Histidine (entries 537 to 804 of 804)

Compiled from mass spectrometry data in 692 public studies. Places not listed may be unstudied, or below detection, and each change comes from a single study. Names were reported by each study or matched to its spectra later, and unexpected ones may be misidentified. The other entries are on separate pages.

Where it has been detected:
  cultured cells (Salmonella enterica subsp. enterica serovar Typhimurium)  1 study
  plant tissue (Scutellaria barbata)  1 study
  plant tissue (Sesbania cannabina)  1 study
  ovary (Solanum lycopersicum)  1 study
  fruit core (Solanum lycopersicum)  1 study
  fruit locular tissue (Solanum lycopersicum)  1 study
  fruit mesocarp (Solanum lycopersicum)  1 study
  fruit placenta (Solanum lycopersicum)  1 study
  tomato (Solanum lycopersicum)  1 study
  edible part (Solanum lycopersicum)  1 study
  fruit (Solanum lycopersicum)  1 study
  tuber skin (Solanum tuberosum with Colletotrichum coccodes)  1 study
  edible part (Solanum tuberosum)  1 study
  several tissues (Solidago canadensis)  1 study
  root (Sorghum bicolor)  1 study
  edible part (Spinacia oleracea)  1 study
  cultured cells (Staphylococcus aureus)  1 study
  plant tissue (Stemona japonica)  1 study
  cultured cells (Streptococcus gordonii)  1 study
  cultured cells (Streptococcus oralis)  1 study
  pork muscle (Sus scrofa)  1 study
  skeletal muscle (Sus scrofa)  1 study
  feces (Sus scrofa)  1 study
  feces (Sus scrofa with Escherichia coli)  1 study
  liver (Sus scrofa)  1 study
  cultured cells (Synechocystis sp. PCC 6803)  1 study
  blood plasma (Tamiasciurus hudsonicus)  1 study
  whole plant (Taraxacum mongolicum)  1 study
  larva (Tenebrio molitor)  1 study
  grain (Triticum aestivum)  1 study
  flag leaf (Triticum aestivum)  1 study
  cultured cells (Trypanosoma brucei brucei)  1 study
  cultured cells (Veillonella parvula)  1 study
  cultured cells (Vibrio cholerae)  1 study
  cowpea seeds (Vigna unguiculata)  1 study
  seed (Vigna unguiculata)  1 study
  tadpole (Xenopus tropicalis)  1 study
  whole tadpole (Xenopus tropicalis)  1 study
  several tissues (Zea mays)  1 study
  leaf (Zea mays with Cochliobolus heterostrophus)  1 study
  gut (microbial community with Mus musculus)  1 study
  small intestine contents (microbial community with Mus musculus)  1 study
  cecal contents (microbial community with Mus musculus)  1 study
  feces (microbial community)  1 study
  open ocean surface seawater (microbial community)  1 study
  feces (microbial community with Canis lupus familiaris)  1 study
  lake water (microbial community)  1 study
  open ocean seawater (microbial community)  1 study
  salami (food fermentation metagenome)  1 study
  tempeh (food fermentation metagenome)  1 study
  cooked minced meat (food metagenome)  1 study
  bird supplement (food metagenome)  1 study
  prepared food (food metagenome)  1 study
  pork stew (food metagenome)  1 study
  cooked mushrooms (food metagenome)  1 study
  stuffed mushrooms (food metagenome)  1 study
  cooked pork (food metagenome)  1 study
  vegetable curry (food metagenome)  1 study
  food (various food source organisms)  1 study

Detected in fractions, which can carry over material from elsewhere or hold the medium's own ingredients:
  culture medium (Mus musculus)  3 studies
  cultured cells, culture medium (Escherichia coli)  2 studies
  culture medium (Homo sapiens)  2 studies
  cultured cells, culture medium (Acutalibacter muris)  1 study
  cultured cells, culture medium (Akkermansia muciniphila)  1 study
  egg, polar extract (Apis mellifera)  1 study
  cultured cells, culture medium (Bacteroides caecimuris)  1 study
  cultured cells, culture medium (Bifidobacterium animalis)  1 study
  cultured cells, culture medium (Clostridium innocuum)  1 study
  cultured cells, culture medium (Eggerthella lenta)  1 study
  cultured cells, culture medium (Enterocloster clostridioformis)  1 study
  cultured cells, culture medium (Enterococcus faecalis)  1 study
  cultured cells, ethyl acetate extract of culture broth (Escherichia coli)  1 study
  cultured cells, culture medium (Flavonifractor plautii)  1 study
  breast milk, fat fraction (Homo sapiens)  1 study
  breast milk, skim fraction (Homo sapiens)  1 study
  endometrial mesenchymal stem cells, culture medium (Homo sapiens)  1 study
  HT-29 cells, culture medium (Homo sapiens)  1 study
  Caco-2 cells, culture medium (Homo sapiens)  1 study
  cardiac fibroblasts, culture medium (Homo sapiens)  1 study
  BT-474 cells, culture medium (Homo sapiens)  1 study
  CAR-T cells, culture medium (Homo sapiens)  1 study
  erythrocyte culture medium, culture medium (Homo sapiens)  1 study
  erythrocyte culture medium, culture medium (Homo sapiens with Babesia divergens)  1 study
  cultured cells, culture medium (Limosilactobacillus reuteri)  1 study
  cultured cells, culture medium (Muribaculum intestinale)  1 study
  C2C12 myotubes, culture medium (Mus musculus)  1 study
  HL-1 cells, culture medium (Mus musculus)  1 study
  heart interstitial fluid, interstitial fluid (Mus musculus)  1 study
  kidney interstitial fluid, interstitial fluid (Mus musculus)  1 study
  liver interstitial fluid, interstitial fluid (Mus musculus)  1 study
  lung interstitial fluid, interstitial fluid (Mus musculus)  1 study
  mesenchymal stem cells, cytosol (Mus musculus)  1 study
  mesenchymal stem cells, mitochondria (Mus musculus)  1 study
  cultured cells, culture medium (Streptococcus mutans)  1 study
  HEC-1-A cells, culture medium (Streptococcus pyogenes with Homo sapiens)  1 study
  cultured cells, culture medium (Turicimonas muris)  1 study
  cultured cells, culture medium (Veillonella parvula)  1 study
  culture medium (microbial community with Mus musculus)  1 study
  reactor water, culture medium (microbial community)  1 study

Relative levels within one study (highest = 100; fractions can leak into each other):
  Canis lupus familiaris: ileum 100, duodenum 83, colon 3, rectum 2
  Canis lupus familiaris: ileum 100, duodenum 44, colon 2, rectum 2
  Mus musculus: liver 100, heart 50, lung 24, kidney 24
  Mus musculus: liver interstitial fluid interstitial fluid 100, heart interstitial fluid interstitial fluid 35, kidney interstitial fluid interstitial fluid 31, lung interstitial fluid interstitial fluid 24

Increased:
  mouse 4T1 breast cancer cells; 4T1-SkM subline vs parental 4T1: 2-fold (n=3)
  primary astrocytes cultured from cortex and hippocampus of postnatal wild-type mice; IL-1α plus S3QEL1.2 vs IL-1α alone: 1.9-fold (n=4)
  human BIN-67 ovarian cancer cells; glutamine deprivation (24 h) vs untreated: 4.8-fold (n=4)
  biofilms of Escherichia coli grown for 72 h in CFA medium; 0.25% MgSO4 vs 0.01% MgSO4: 2.1-fold (n=5)
  blood plasma from people; Wilson disease vs healthy: 1.7-fold (n=15)
  serum of adult mice; acute 5% CCl4 (single dose) vs olive oil control: 1.7-fold (n=6)
  bone marrow-derived macrophages from mice; LPS + IFN-gamma (18 h) vs untreated, in wild-type cells: 4.1-fold (n=4)
  brains of honeybee workers; workers aged 1 day vs newly emerged workers: 1.5-fold (n=15)
  brains of honeybee workers; workers aged 3 days vs newly emerged workers: 2.9-fold (n=15)
  brains of honeybee workers; workers aged 5 days vs newly emerged workers: 2.7-fold (n=15)
  brains of honeybee workers; nurses aged 7-10 days vs newly emerged workers: 2.1-fold (n=15); this study has 2 more such comparisons
  bronchoalveolar lavage fluid of adult male C57BL/6 mice; bleomycin (1 week) vs saline: 6.5-fold (n=6)
  bronchoalveolar lavage fluid of adult male C57BL/6 mice; bleomycin (2 weeks) vs saline: 5.1-fold (n=6)
  human BT-474 breast cancer cells; 20 mM dimethylmalonate vs untreated: 2.6-fold (n=3)
  human BT-474 breast cancer cells; 1 µM rotenone vs untreated (24 h): 1.6-fold (n=3)
  human BT-474 breast cancer cells; 2 µM rotenone vs untreated (24 h): 1.7-fold (n=3)
  human BT-474 breast cancer cells; 5 µM rotenone vs untreated (24 h): 1.7-fold (n=3)
  human BT-474 breast cancer cells; 20 µM rotenone vs untreated (24 h): 2.2-fold (n=3)
  human BT-474 breast cancer cells; 40 µM rotenone vs untreated (24 h): 1.9-fold (n=3)
  human BT-474 breast cancer cells; 10 µM Fasnall vs vehicle: 1.8-fold (n=3)
  human BT-474 breast cancer cells; 20 µM Fasnall vs vehicle: 2.2-fold (n=3)
  human BT-474 breast cancer cells; 40 µM Fasnall vs vehicle: 3-fold (n=3)
  human BT-474 breast cancer cells (intracellular metabolites); 5 uM Fasnall vs untreated: 5.8-fold (n=3)
  human BT-474 breast cancer cells (intracellular metabolites); 40 uM Fasnall vs untreated: 9.4-fold (n=3)
  activated splenic CD8+ T cells from mice, cultured 24 h with anti-CD3, anti-CD28 and IL-2; Pgd knockout vs Pgd flox/flox control: 13-fold (n=3)
  cecal contents of 129S1/SvImJ mice; vancomycin vs placebo, both on high-fat diet: 1.8-fold (n=4)
  cecal contents of C57BL/6 mice; DSS colitis (1.5% DSS for 5 days) vs control: 23-fold (n=5)
  cecum tissue of 8-week-old female C57BL/6J mice; ampicillin vs vehicle, both with mock gavage: 1.9-fold (n=5)
  colon tissue of TIGAR-floxed mice; intestinal epithelium-specific TIGAR knockout vs wild type, both with DSS: 2.2-fold (n=3)
  Salmonella Typhimurium ATCC 14028 cells grown in Luria-Bertani medium; LPM 20 h vs LPM 4 h: 1.7-fold (n=3)
  Staphylococcus aureus cells grown 4 h in tryptic soy broth without dextrose; nos mutant vs wild type: 2.5-fold (n=3)
  Saccharomyces cerevisiae cells grown in YPGE medium; 37 °C vs 30 °C, atg32 null: 1.8-fold (n=5)
  axenic cultures of the sea-ice diatom Nitzschia lecointei; salinity 41 vs salinity 32, both at 4 °C: 1.7-fold (n=3)
  axenic cultures of the sea-ice diatom Nitzschia lecointei; 4 °C vs -1 °C, both at salinity 41: 1.7-fold (n=3)
  culture supernatant of Clostridium innocuum grown anaerobically in modified BHI broth vs uninoculated modified BHI broth processed like culture supernatants; Clostridium innocuum culture vs uninoculated medium: 1.5-fold (n=4)
  culture supernatant of Bacteroides caecimuris grown anaerobically in modified BHI broth vs uninoculated modified BHI broth processed like culture supernatants; Bacteroides caecimuris culture vs uninoculated medium: 1.9-fold (n=4)
  met6 knockout Saccharomyces cerevisiae CEN.PK cells; 2 h methionine removal vs 0 h (methionine-supplemented): 2.2-fold (n=3)
  met6 knockout Saccharomyces cerevisiae CEN.PK cells; 4 h methionine removal vs 0 h (methionine-supplemented): 4.6-fold (n=3)
  met6 knockout Saccharomyces cerevisiae CEN.PK cells; 15 h methionine removal vs 0 h (methionine-supplemented): 9-fold (n=3)
  SAM1 SAM2 double-knockout Saccharomyces cerevisiae cells (CEN.PK); 2 h after SAM withdrawal vs 0 h: 4.2-fold (n=3)
  anaerobic liquid cultures of Eggerthella lenta (cells and medium); 48 h vs 6 h of growth in BHI-R medium: 4.3-fold (n=3)
  anaerobic liquid cultures of Eggerthella lenta (cells and medium); 48 h vs 6 h of growth in CHG-R medium: 4.1-fold (n=3)
  anaerobic liquid cultures of Eggerthella lenta (cells and medium); 48 h vs 6 h of growth in Gifu-R medium: 2.7-fold (n=3)
  anaerobic liquid cultures of Eggerthella lenta (cells and medium); 48 h vs 6 h of growth in Mega-R medium: 4-fold (n=3)
  Salmonella enterica cells grown in MOPS-glucose minimal medium; 400 µM H2O2 (30 min) vs untreated: 1.7-fold (n=5)
  lineage-depleted erythroid progenitor cells from E14.5 mouse fetal liver, expanded in culture; SHIN1 (48 h) vs vehicle: 1.9-fold (n=3)
  feces of germ-free C57BL/6 mice; Escherichia coli colonization vs germ-free: 2.8-fold (n=3)
  feces of healthy adult domestic shorthair cats; clindamycin with placebo (days 26-28) vs baseline: 3.1-fold (n=8)
  feces of healthy adult domestic shorthair cats; clindamycin with synbiotic (days 26-28) vs baseline: 3.1-fold (n=8)
  stool of healthy adult volunteers; exclusive enteral nutrition diet vs omnivore diet: 3.8-fold (n=10)
  feces of adult male C57BL/6 mice; specific pathogen free microbiota vs germ-free: 1.8-fold (n=6)
  cultured human fibroblasts from patients; 5 days low serum vs standard culture, patient fibroblasts: 1.9-fold (n=7)
  flag leaves of bread wheat cultivar Sonalika; high temperature vs control temperature, 7 days: 3.2-fold (n=6)
  flag leaves of stay-green bread wheat genotype; high temperature vs control temperature, 7 days: 1.8-fold (n=6)
  flag leaves of stay-green bread wheat genotype; high temperature vs control temperature, 10 days: 1.8-fold (n=6)
  guts (crop removed) of Apis mellifera worker honeybees; day 3 workers vs newly emerged workers (day 0): 1.8-fold (n=15)
  human HTR-8/SVneo trophoblast cells; DCVC (12 h) vs untreated: 1.6-fold (n=5)
  human K562 cells; 1000 nM methotrexate (24 h) vs vehicle: 2.6-fold (n=10)
  human K562 cells cultured in RPMI; 100 nM folic acid vs 2,000 nM folic acid (6 days): 2-fold (n=4)
  human K562 cells; 100 nM folic acid vs 2000 nM folic acid: 1.8-fold (n=3)
  human K562 cells; SHIN1 (1.25 uM, 48 h) vs vehicle, both in 2000 nM folic acid: 2.4-fold (n=3)
  human K562 cells; 50 nM vs 2000 nM folic acid for 48 h: 1.6-fold (n=3)
  human K562 cells; 20 nM vs 2000 nM folic acid for 48 h: 1.6-fold (n=3)
  human K562 cells; 0 nM vs 2000 nM folic acid for 48 h: 1.8-fold (n=3)
  kidney of adult mice; cecal ligation and puncture sepsis (24 h) vs sham, both given 12C-serine: 2.1-fold (n=4)
  third leaf of red leaf lettuce (cv. Banchu Red Fire) seedlings grown hydroponically; green LED (524 nm) vs white fluorescent light, 1 day at 300 µmol/(m2 s): 1.8-fold (n=5)
  third leaf of red leaf lettuce (cv. Banchu Red Fire) seedlings grown hydroponically; red LED (680 nm) vs white fluorescent light, 1 day at 300 µmol/(m2 s): 2.6-fold (n=5)
  rosette leaves of 3-week-old Arabidopsis thaliana Col-0 (DR5 line) plants; drought for 12 days vs well-watered, wild type: 2-fold (n=5)
  rosette leaves of 3-week-old Arabidopsis thaliana Col-0 (DR5 line) plants; drought for 14 days vs well-watered, wild type: 8.3-fold (n=5)
  leaves of in vitro cultured hybrid aspen T89 shoots; 2.0% PEG6000 vs no PEG6000 in wild type: 4.4-fold (n=5)
  leaves of in vitro cultured hybrid aspen T89 shoots; 2.0% PEG6000 vs no PEG6000 in AtGolS2 line 5: 4.7-fold (n=5)
  leaves of 14-day-old maize plants; Cochliobolus heterostrophus inoculation vs mock, both at 28°C: 3.3-fold (n=6)
  leaves of 14-day-old maize plants; 38°C vs 28°C growth, mock-inoculated: 5.6-fold (n=5)
  leaves of 14-day-old maize plants; Cochliobolus heterostrophus inoculation vs mock, both after heat stress and return to 28°C: 4.3-fold (n=4)
  liver of adult male C57BL/6J mice fasted 16 h and then fed a liquid diet; streptozotocin-induced diabetes vs non-diabetic, both on normal control diet: 1.8-fold (n=8)
  liver of C57BL/6 mice; day 1 vs day 7 after birth: 1.9-fold (n=3)
  liver of mice; acute 5% CCl4 vs olive oil control: 1.6-fold (n=6)
  liver of adult mice; intermittent fasting vs ad libitum feeding, in wild-type mice: 1.8-fold (n=4)
  liver of adult male and female C57BL/6J mice; high-fat diet with 1.5% BHA vs high-fat diet alone: 1.5-fold (n=14)
  lungs of adult female C57BL/6 mice; hyperoxia (>95% O2) vs room air, saline-treated: 3.4-fold (n=3)
  lungs of adult male C57BL/6 mice; hyperoxia (>95% O2) vs room air, saline-treated: 1.9-fold (n=3)
  mouse erythroleukemia (MEL) cells; SHIN1 (1.25 uM) vs vehicle, both in 2000 nM folic acid: 2.1-fold (n=3)
  mother bulbs of field-grown Corydalis yanhusuo; maturity period vs expansion period: 5.5-fold (n=3)
  right ventricular free wall of adult male rats; SC144 vs vehicle, both in monocrotaline rats: 1.5-fold (n=10)
  12-day-old Arabidopsis thaliana Col-0 seedlings; acc1-5 mutant vs wild type: 3.3-fold (n=7)
  shoots of 2-week-old Arabidopsis thaliana Col plants grown under high CO2; 12 h vs 2 min after shift from high CO2 to ambient air, cytGLYK line: 2.1-fold (n=3)
  shoots of 2-week-old Arabidopsis thaliana Col plants grown under high CO2; 24 h vs 2 min after shift from high CO2 to ambient air, cytGLYK line: 2.5-fold (n=3)
  shoots of Arabidopsis thaliana accession Col-0; nitrogen deficiency vs nitrogen sufficient, both well watered: 2-fold (n=6)
  shoots of Arabidopsis thaliana accession Col-0; combined drought and nitrogen deficiency vs well watered nitrogen sufficient: 1.9-fold (n=8)
  shoots of Arabidopsis thaliana accession Bur-0; nitrogen deficiency vs nitrogen sufficient, both well watered: 1.9-fold (n=7)
  shoots of Arabidopsis thaliana accession Bur-0; combined drought and nitrogen deficiency vs well watered nitrogen sufficient: 2-fold (n=7); this study has 2 more such comparisons
  skeletal muscle of BALB/c mice; 5-FU vs untreated, in tumor-bearing mice: 1.5-fold (n=6)
  spleen of mice; 7 Gy irradiation vs not irradiated, both saline-infused: 1.8-fold (n=4)
  spleen of mice; 8 Gy irradiation vs not irradiated, both saline-infused: 1.7-fold (n=4)
  spleen of mice; 9 Gy irradiation vs not irradiated, both saline-infused: 2.1-fold (n=4)
  spleen of mice; 10 Gy irradiation vs not irradiated, both saline-infused: 2-fold (n=4)
  spleen of mice; 11 Gy irradiation vs not irradiated, both saline-infused: 1.9-fold (n=4)
  urine of adult male Swiss Webster mice; conventional microbiota vs germ-free: 2-fold (n=3)

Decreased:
  mouse 3T3-L1 cells; Idh3b siRNA vs control siRNA, day 7 of differentiation: 2.4-fold (n=3)
  human 786-M2A clear cell renal carcinoma metastatic cells cultured in Plasmax with 2.5% FBS vs human HK2 renal proximal tubule epithelial cells cultured in Plasmax with 2.5% FBS; 786-M2A ccRCC cells vs HK2 renal epithelial cells: 1.5-fold (n=12)
  EDTA blood plasma of 10-month-old male db/db mice vs EDTA blood plasma of 10-month-old male db/m mice; db/db diabetic vs db/m control, both at daytime (ZT5): 2.3-fold (n=4)
  serum of mice; colchicine vs saline in high-fat diet obese mice: 1.6-fold (n=5)
  serum of 15-month-old male mice; 16 h fast vs fed, SIRT1 overexpression: 1.6-fold (n=7)
  serum of 15-month-old male mice; 4 h fast vs fed, SIRT1 overexpression: 2-fold (n=7)
  serum of adult humans; tuberculosis patients vs healthy controls: 1.6-fold (n=18)
  bone marrow-derived macrophages from mice; Hif1a knockout vs wild type, both with LPS + IFN-gamma for 18 h: 3.2-fold (n=4)
  mature seeds (caryopses) of rice; cultivar Kasalath (indica) vs cultivar Nipponbare (japonica): 3.2-fold (n=4)
  cecal contents of 129S1/SvImJ mice; metronidazole vs placebo, both on high-fat diet: 2.4-fold (n=4)
  cecal contents of C57BL/6J mice; metronidazole vs placebo, both on high-fat diet: 4-fold (n=4)
  cecal contents of adult male Swiss Webster mice; five-member bacterial community vs germ-free: 1.6-fold (n=9)
  cecal contents of adult male Swiss Webster mice; six-member bacterial community vs germ-free: 1.7-fold (n=9)
  cecal contents of adult male Swiss Webster mice; conventional microbiota vs germ-free: 3.4-fold (n=3)
  cecal contents of adult male Swiss Webster mice; Bacteroides thetaiotaomicron mono-colonization vs germ-free: 1.7-fold (n=4)
  cecal contents of adult male Swiss Webster mice; Clostridium sporogenes mono-colonization vs germ-free: 1.5-fold (n=4)
  cecum content of 12-week-old mice; simplified microbiota colonization vs germ-free: 10-fold (n=8)
  cecum content of 12-week-old mice; SPF microbiota colonization vs germ-free: 33-fold (n=7)
  cecal contents of BALB/c mice colonized with a 14-member synthetic human gut microbiota vs cecal contents of germ-free BALB/c mice; 14SM colonization vs germ-free, both on fiber-free diet: 4.1-fold (n=4)
  cecal contents of BALB/c mice colonized with a 14-member synthetic human gut microbiota vs cecal contents of germ-free BALB/c mice; 14SM colonization vs germ-free, both on fiber-rich diet: 3.7-fold (n=4)
  cerebrospinal fluid of adult NOD-SCID mice; CNS leukemia vs healthy control: 2.3-fold (n=4)
  colon of mice; 11 Gy irradiation vs not irradiated, both after saline infusion: 1.7-fold (n=4)
  Streptococcus gordonii DL1 cells grown in chemically defined medium with 0.2% glucose; 5% D-tagatose vs no D-tagatose, both with 0.2% glucose: 2-fold (n=4)
  culture supernatant of Blautia coccoides grown anaerobically in modified BHI broth vs uninoculated modified BHI broth processed like culture supernatants; Blautia coccoides culture vs uninoculated medium: 50-fold (n=4)
  Veillonella parvula cells grown anaerobically in SK medium; lactate plus nitrate vs nitrate alone: 2.2-fold (n=3)
  anaerobic liquid cultures of Fusobacterium nucleatum (cells and medium); 48 h vs 6 h of growth in CHG medium: 63-fold (n=3)
  anaerobic liquid cultures of Fusobacterium nucleatum (cells and medium); 48 h vs 6 h of growth in Gifu medium: 75-fold (n=3)
  anaerobic liquid cultures of Fusobacterium nucleatum (cells and medium); 48 h vs 6 h of growth in Mega medium: 120-fold (n=3)
  lineage-depleted erythroid progenitor cells from E14.5 mouse fetal liver, expanded in culture; SHIN1 plus inosine vs SHIN1 alone (48 h): 1.8-fold (n=3)
  feces of germ-free C57BL/6 mice; Bacteroides acidifaciens colonization vs germ-free: 3.6-fold (n=4)
  feces of germ-free C57BL/6 mice; Clostridia consortium colonization vs germ-free: 2.7-fold (n=4)
  feces of adult male Swiss Webster mice; conventional microbiota vs germ-free: 3.7-fold (n=3)
  stool of mice; 11 Gy irradiation vs not irradiated, both after iron dextran infusion: 2-fold (n=4)
  feces of infants and young children; age 24 months vs birth: 3.7-fold (n=40)
  feces of female C57BL/6J mice bearing subcutaneous tumors; high-cellulose purified diet with 1.9% inulin vs low-fiber purified diet, both with anti-PD-1: 3.1-fold (n=6)
  feces of female C57BL/6J mice bearing subcutaneous tumors; high-cellulose purified diet with 8% inulin vs low-fiber purified diet, both with anti-PD-1: 6.8-fold (n=6)
  gastrocnemius muscle of mice; high-fat diet vs control diet, both saline-treated: 1.6-fold (n=5)
  hearts of Sprague-Dawley rats, ex vivo perfused; ischemia-reperfusion injury vs no injury, in sedentary rats: 2.4-fold (n=10)
  hearts of Sprague-Dawley rats, ex vivo perfused; ischemia-reperfusion injury vs no injury, in exercise-trained rats: 2-fold (n=8)
  mouse HY15549 iSNAT2 KPC pancreatic cancer cells (endogenous Slc38a2 deleted, dox-inducible human SLC38A2); SNAT2 knockout (no doxycycline) vs SNAT2 re-expressed (doxycycline): 2.8-fold (n=5)
  whole wandering third-instar larvae of Drosophila melanogaster carrying daGAL4 driver only; low-nutrient diet vs standard diet, in control larvae: 3.1-fold (n=5)
  left ventricular myocardium of human hearts; dilated cardiomyopathy vs donor, females: 6.5-fold (n=5)
  liver of C57BL/6 mice; day 21 vs day 7 after birth: 3.5-fold (n=5)
  liver of C57BL/6 mice; day 28 vs day 7 after birth: 3.4-fold (n=5)
  liver of C57BL/6 mice; day 56 vs day 7 after birth: 4.9-fold (n=5)
  liver of adult female NSG mice; Fasnall (1 h) vs control: 1.8-fold (n=3)
  human MDA-MB-453 breast cancer cells cultured with 13C11-tryptophan; TNFα + IL1β vs vehicle, 48 h, attached: 1.6-fold (n=3)
  cytosolic fraction of mouse bone marrow mesenchymal stem cells, cultured; hypoxia vs normoxia: 1.7-fold (n=4)
  primary mesenchymal stem cells from rats cultured on titanium substrates; acid-etched titanium vs plain titanium: 1.5-fold (n=5)
  human monocyte-derived macrophages differentiated with M-CSF; Leishmania donovani infection (12 h) vs uninfected: 3-fold (n=7)
  human OVCAR-5 cells; carboplatin-resistant vs parental: 1.9-fold (n=3)
  whole pupae of the alfalfa leafcutting bee Megachile rotundata; melanized pupae vs red-eye pupae: 2-fold (n=20)
  suspended particulate matter from the North Pacific Subtropical Gyre collected on 0.2 um filters; anticyclonic vs cyclonic eddy center, 20 m above deep chlorophyll maximum: 2.5-fold (n=3)
  skeletal muscle of mice; streptozotocin vs control: 3.1-fold (n=6)
  skeletal muscle biopsies from human patients; pancreatic cancer with weight loss (cachexia) vs control: 1.9-fold (n=10)
  Gr1-positive tumor-associated myeloid cells isolated by magnetic beads from brain tumors of glioma-bearing mice; radiation plus nanoparticle therapy vs radiation alone: 2.2-fold (n=3)

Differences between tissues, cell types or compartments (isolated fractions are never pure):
  gastrointestinal tract samples of dogs; colon vs ileum: 19-fold lower (n=6)
  intestinal contents of healthy adult dogs; colon vs ileum: 12-fold lower (n=6)
  Mus musculus tissue homogenate supernatant; galea vs brain, day 3 post-infection: 4.4-fold lower (n=5)
  Mus musculus; kidney vs liver: 2.9-fold lower (n=3)
  Mus musculus; kidney vs heart: 2.8-fold lower (n=8)
  Mus musculus; liver vs kidney: 3.7-fold higher (n=3)
  Mus musculus; liver vs heart: 1.7-fold higher (n=8)
  Mus musculus interstitial fluid; liver vs heart interstitial fluid: 1.9-fold higher (n=8)
  Mus musculus; lung vs heart: 2-fold lower (n=7)
  suspended particulate matter from the North Pacific Subtropical Gyre collected on 0.2 um filters; 175 m vs deep chlorophyll maximum: 1.7-fold lower (n=33)
  Corydalis yanhusuo; son bulb vs mother bulb, expansion period: 4.4-fold higher (n=3)